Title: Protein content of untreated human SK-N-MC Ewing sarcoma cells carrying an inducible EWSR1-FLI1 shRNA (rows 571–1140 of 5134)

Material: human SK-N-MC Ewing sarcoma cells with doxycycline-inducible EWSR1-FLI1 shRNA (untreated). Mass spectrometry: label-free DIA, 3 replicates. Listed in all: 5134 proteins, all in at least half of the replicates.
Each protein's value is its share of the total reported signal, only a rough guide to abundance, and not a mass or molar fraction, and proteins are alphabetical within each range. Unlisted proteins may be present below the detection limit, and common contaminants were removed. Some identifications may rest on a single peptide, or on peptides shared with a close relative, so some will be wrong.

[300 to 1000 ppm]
symbol	accession
ACIN1	Q9UKV3
ADAR	P55265
ALDH18A1	P54886
ANP32E	Q9BTT0
ATXN10	Q9UBB4
CALU	O43852
CHD6	Q8TD26
CKAP4	Q07065
COMT	P21964
CRMP1	Q14194
ELAVL1	Q15717
FARSA	Q9Y285
GDI1	P31150
GEMIN5	Q8TEQ6
GSTM2	P28161
HAT1	O14929
HNRNPAB	Q99729
HNRNPH3	P31942
ISYNA1	Q9NPH2
LETM1	O95202
LRRK2	Q5S007
MAPT	P10636
NSUN2	Q08J23
PCM1	Q15154
PFKL	P17858
PSMD12	O00232
PSPH	P78330
RAB5C	P51148
RBM46	Q8TBY0
RTCB	Q9Y3I0
SLC25A4	P12235
SLC25A5	P05141
SORD	Q00796
SYNE2	Q8WXH0
TFRC	P02786
THOP1	P52888
USO1	O60763
VCL	P18206
XPO5	Q9HAV4

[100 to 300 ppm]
symbol	accession
AASDHPPT	Q9NRN7
AASS	Q9UDR5
ABCF2	Q9UG63
ACACA	Q13085
ACAD9	Q9H845
ACADM	P11310
ACSL3	O95573
ACTL6A	O96019
ACTN1	P12814
ACTR1A	P61163
ADH5	P11766
ADK	P55263
AGK	Q53H12
AGL	P35573
AHNAK2	Q8IVF2
AIMP1	Q12904
AIMP2	Q13155
AK3	Q9UIJ7
AKAP9	Q99996
AKR1A1	P14550
ALDH16A1	Q8IZ83
ALDH1L2	Q3SY69
ALDH3A2	P51648
ALDH4A1	P30038
ALDH9A1	P49189
ANAPC1	Q9H1A4
ANKFY1	Q9P2R3
ANKRD11	Q6UB99
ANKRD17	O75179
ANXA11	P50995
AP1B1	Q10567
AP1G1	O43747
AP2M1	Q96CW1
AP3B1	O00203
AP3D1	O14617
APAF1	O14727
APEH	P13798
API5	Q9BZZ5
APRT	P07741
ARCN1	P48444
ARF4	P18085
ARF5	P84085
ARHGAP17	Q68EM7
ARIH2	O95376
ARPC3	O15145
ARPC4	P59998
ARSA	P15289
ASAP2	O43150
ASCC3	Q8N3C0
ATAD3A	Q9NVI7
ATL3	Q6DD88
ATM	Q13315
ATP1B3	P54709
ATP5MF	P56134
ATP5MG	O75964
ATP5PB	P24539
ATP5PO	P48047
ATP6V1A	P38606
ATP6V1B2	P21281
ATXN2L	Q8WWM7
BAG6	P46379
BARD1	Q99728
BAZ1B	Q9UIG0
BBS9	Q3SYG4
BCAP31	P51572
BCAS3	Q9H6U6
BCLAF1	Q9NYF8
BLMH	Q13867
BLVRB	P30043
BOD1L1	Q8NFC6
BOP1	Q14137
BPNT1	O95861
BTF3L4	Q96K17
BZW1	Q7L1Q6
BZW2	Q9Y6E2
C3	P01024
CALM1	P62158
CAPZA2	P47755
CARS1	P49589
CARS2	Q9HA77
CBR3	O75828
CBX3	Q13185
CCAR1	Q8IX12
CCDC47	Q96A33
CD99	P14209
CDC37	Q16543
CDC42	P60953
CDC5L	Q99459
CDV3	Q9UKY7
CEP135	Q66GS9
CHORDC1	Q9UHD1
CIRBP	Q14011
CKAP5	Q14008
CLIP2	Q9UDT6
CLPTM1	O96005
CLPX	O76031
CLUH	O75153
CMBL	Q96DG6
CNN3	Q15417
CNOT1	A5YKK6
COL14A1	Q05707
COPE	O14579
COPG1	Q9Y678
COPG2	Q9UBF2
COPS4	Q9BT78
CORO1B	Q9BR76
CORO1C	Q9ULV4
COX4I1	P13073
CPSF1	Q10570
CPSF6	Q16630
CPSF7	Q8N684
CPT1A	P50416
CRKL	P46109
CSNK2A2	P19784
CSNK2B	P67870
CSTF3	Q12996
CTNNB1	P35222
CTNND1	O60716
CTTN	Q14247
CUL1	Q13616
CUL5	Q93034
CUTA	O60888
CYB5R3	P00387
CYCS	P99999
DAZAP1	Q96EP5
DBNL	Q9UJU6
DBR1	Q9UK59
DCPS	Q96C86
DCTN1	Q14203
DCTN2	Q13561
DDX23	Q9BUQ8
DDX39A	O00148
DDX3X	O00571
DDX42	Q86XP3
DDX47	Q9H0S4
DECR1	Q16698
DHCR7	Q9UBM7
DHX16	O60231
DHX30	Q7L2E3
DIAPH1	O60610
DIS3	Q9Y2L1
DLAT	P10515
DLST	P36957
DNAJA2	O60884
DNAJC7	Q99615
DNM1L	O00429
DNM2	P50570
DNMT1	P26358
DOCK5	Q9H7D0
DOHH	Q9BU89
DRG1	Q9Y295
DSTN	P60981
DYNC1I2	Q13409
DYNC1LI1	Q9Y6G9
DYNC2H1	Q8NCM8
DYNLL1	P63167
ECH1	Q13011
ECI2	O75521
ECPAS	Q5VYK3
EDC4	Q6P2E9
EEA1	Q15075
EHD1	Q9H4M9
EIF2A	Q9BY44
EIF2S3	P41091
EIF3F	O00303
EIF3H	O15372
EIF3J	O75822
EIF3M	Q7L2H7
EIF4A2	Q14240
EIF5	P55010
EIF6	P56537
ELP1	O95163
ELP3	Q9H9T3
EMC1	Q8N766
EMD	P50402
EML4	Q9HC35
ENO3	P13929
ERAL1	O75616
ERP44	Q9BS26
EWSR1	Q01844
FAF1	Q9UNN5
FAM167B	Q9BTA0
FAU	P62861
FBL	P22087
FCF1	Q9Y324
FCGRT	P55899
FEN1	P39748
FKBP3	Q00688
FLII	Q13045
FNBP1	Q96RU3
FUBP3	Q96I24
FXR1	P51114
FXR2	P51116
G3BP2	Q9UN86
GAA	P10253
GAPVD1	Q14C86
GATD3	P0DPI2
GET3	O43681
GFPT1	Q06210
GID4	Q8IVV7
GINS1	Q14691
GLOD4	Q9HC38
GLRX3	O76003
GNAI2	P04899
GNAI3	P08754
GNPDA1	P46926
GOLGB1	Q14789
GOT1	P17174
GPATCH4	Q5T3I0
GPS1	Q13098
GSN	P06396
GSPT1	P15170
GSR	P00390
GSTM3	P21266
GTF2H1	P32780
GTPBP4	Q9BZE4
H1-10	Q92522
H3-3A	P84243
H3C1	P68431
H3C15	Q71DI3
HACD3	Q9P035
HARS1	P12081
HCFC1	P51610
HDAC2	Q92769
HDGF	P51858
HECTD1	Q9ULT8
HERC4	Q5GLZ8
HK2	P52789
HMGB3	O15347
HMGCS1	Q01581
HPRT1	P00492
HSP90AA4P	Q58FG1
HSPE1	P61604
IARS2	Q9NSE4
IDH3B	O43837
IKBIP	Q70UQ0
IPO4	Q8TEX9
IPO9	Q96P70
IQGAP2	Q13576
ITGB1	P05556
KALRN	O60229
KANK3	Q6NY19
KDSR	Q06136
KPNA3	O00505
KPNA4	O00629
KTN1	Q86UP2
LAMA3	Q16787
LAMB2	P55268
LANCL1	O43813
LMAN2	Q12907
LMBRD1	Q9NUN5
LMNB2	Q03252
LSS	P48449
MACF1	Q9UPN3
MAGED2	Q9UNF1
MAN2C1	Q9NTJ4
MAPK1	P28482
MCCC2	Q9HCC0
MDN1	Q9NU22
ME2	P23368
MICOS13	Q5XKP0
MKI67	P46013
MMS22L	Q6ZRQ5
MOV10	Q9HCE1
MRPL16	Q9NX20
MRPL45	Q9BRJ2
MSH6	P52701
MT-CO2	P00403
MTDH	Q86UE4
MTHFD1L	Q6UB35
MTREX	P42285
MYBBP1A	Q9BQG0
MYO1C	O00159
NADSYN1	Q6IA69
NAE1	Q13564
NANS	Q9NR45
NAP1L4	Q99733
NAPA	P54920
NAXE	Q8NCW5
NCAPD2	Q15021
NCBP1	Q09161
NCF2	P19878
NDUFA12	Q9UI09
NDUFB11	Q9NX14
NDUFS1	P28331
NDUFS2	O75306
NEDD4L	Q96PU5
NIPSNAP2	O75323
NLE1	Q9NVX2
NME2	P22392
NMT1	P30419
NOLC1	Q14978
NOP2	P46087
NOP56	O00567
NOP58	Q9Y2X3
NPEPPS	P55786
NPLOC4	Q8TAT6
NSDHL	Q15738
NUDT21	O43809
NUDT5	Q9UKK9
NUP155	O75694
NUP205	Q92621
NUP62	P37198
NUP93	Q8N1F7
OGA	O60502
OTUB1	Q96FW1
OXCT1	P55809
PABPC4	Q13310
PAFAH1B2	P68402
PAFAH1B3	Q15102
PAIP1	Q9H074
PAK2	Q13177
PARD3	Q8TEW0
PCMT1	P22061
PDAP1	Q13442
PDHA1	P08559
PDHB	P11177
PELP1	Q8IZL8
PFKM	P08237
PFN2	P35080
PGAM4	Q8N0Y7
PGAM5	Q96HS1
PGLS	O95336
PGM2	Q96G03
PHYHD1	Q5SRE7
PITPNB	P48739
PKN2	Q16513
PLCB4	Q15147
PLCD1	P51178
PLD3	Q8IV08
PLOD1	Q02809
PLOD3	O60568
PM20D2	Q8IYS1
PMPCB	O75439
PMVK	Q15126
PNP	P00491
POLR2A	P24928
POLR2B	P30876
POR	P16435
PPA2	Q9H2U2
PPHLN1	Q8NEY8
PPIF	P30405
PPM1G	O15355
PPME1	Q9Y570
PPP1R7	Q15435
PPP5C	P53041
PPP6R3	Q5H9R7
PRDX5	P30044
PREP	P48147
PRKAR1A	P10644
PRKAR2A	P13861
PRKCB	P05771
PRMT1	Q99873
PRPF3	O43395
PRPF6	O94906
PRPS1	P60891
PRRC2C	Q9Y520
PSMA3	P25788
PSMA7	O14818
PSMB2	P49721
PSMB3	P49720
PSMB5	P28074
PSMB7	Q99436
PSMD10	O75832
PSMD14	O00487
PSMD4	P55036
PSMD6	Q15008
PSMD7	P51665
PSMD8	P48556
PSME1	Q06323
PSME2	Q9UL46
PSME3	P61289
PSPC1	Q8WXF1
PTPN11	Q06124
PYCR1	P32322
RAB10	P61026
RAB14	P61106
RAB21	Q9UL25
RAB2A	P61019
RAB35	Q15286
RAD23A	P54725
RAD50	Q92878
RALGPS2	Q86X27
RALY	Q9UKM9
RANGAP1	P46060
RBBP7	Q16576
RBM12	Q9NTZ6
RBM14	Q96PK6
RBM25	P49756
RBM3	P98179
RBM39	Q14498
RBM8A	Q9Y5S9
RDH11	Q8TC12
RELA	Q04206
RIPOR1	Q6ZS17
RNPS1	Q15287
RPAP3	Q9H6T3
RPL34	P49207
RPL38	P63173
RPLP2	P05387
RPRD2	Q5VT52
RPS12	P25398
RPS27A	P62979
RRM2	P31350
RRP12	Q5JTH9
RSBN1L	Q6PCB5
RSL1D1	O76021
RTRAF	Q9Y224
SACS	Q9NZJ4
SAFB	Q15424
SAMD9	Q5K651
SAR1A	Q9NR31
SART1	O43290
SART3	Q15020
SCAMP3	O14828
SCCPDH	Q8NBX0
SEC22B	O75396
SEC24C	P53992
SEC63	Q9UGP8
SEL1L	Q9UBV2
SELENBP1	Q13228
SEPTIN2	Q15019
SEPTIN7	Q16181
SEPTIN9	Q9UHD8
SF3A3	Q12874
SF3B4	Q15427
SFXN1	Q9H9B4
SH3PXD2B	A1X283
SKIC2	Q15477
SKP1	P63208
SLK	Q9H2G2
SMAP	O00193
SMARCC1	Q92922
SMC2	O95347
SMC3	Q9UQE7
SMS	P52788
SNRNP40	Q96DI7
SNRPA1	P09661
SNRPD1	P62314
SNX1	Q13596
SNX18	Q96RF0
SNX2	O60749
SNX5	Q9Y5X3
SPART	Q8N0X7
SPTBN2	O15020
SRCAP	Q6ZRS2
SRP14	P37108
SRP54	P61011
SRP72	O76094
SRPRB	Q9Y5M8
SRSF2	Q01130
SSBP1	Q04837
SSR1	P43307
SSR4	P51571
STAT1	P42224
STAT3	P40763
STK10	O94804
STOML2	Q9UJZ1
STRBP	Q96SI9
STT3A	P46977
SUB1	P53999
SUCLA2	Q9P2R7
SUPT5H	O00267
SUPT6H	Q7KZ85
SURF4	O15260
SYNE1	Q8NF91
TAF15	Q92804
TAGLN2	P37802
TBCA	O75347
TBCB	Q99426
TBL3	Q12788
TBRG4	Q969Z0
TECR	Q9NZ01
TFG	Q92734
TIMM44	O43615
TMPO	P42166
TNPO3	Q9Y5L0
TOMM22	Q9NS69
TOMM70	O94826
TOP2A	P11388
TOPBP1	Q92547
TPD52	P55327
TPM3	P06753
TPM4	P67936
TPR	P12270
TRAM1	Q15629
TRAPPC12	Q8WVT3
TRIO	O75962
TRIP12	Q14669
TRIP6	Q15654
TSN	Q15631
TSR1	Q2NL82
TTLL12	Q14166
TTN	Q8WZ42
TUBA8	Q9NY65
TUBAL3	A6NHL2
TUBB2A	Q13885
TWF1	Q12792
TXN	P10599
TXNDC5	Q8NBS9
U2SURP	O15042
UBAP2L	Q14157
UBE2I	P63279
UBE2K	P61086
UBE2M	P61081
UFD1	Q92890
UFL1	O94874
UMPS	P11172
UNC45A	Q9H3U1
URB1	O60287
VAMP3	Q15836
VAPA	Q9P0L0
VAT1	Q99536
VDAC3	Q9Y277
VILL	O15195
VIRMA	Q69YN4
VPS13C	Q709C8
VPS26A	O75436
WAPL	Q7Z5K2
WARS1	P23381
WDR3	Q9UNX4
WDR77	Q9BQA1
WTAP	Q15007
XPO7	Q9UIA9
XRN2	Q9H0D6
YME1L1	Q96TA2
ZC3H15	Q8WU90
ZMYND8	Q9ULU4
ZNF326	Q5BKZ1
ZYX	Q15942
ZZEF1	O43149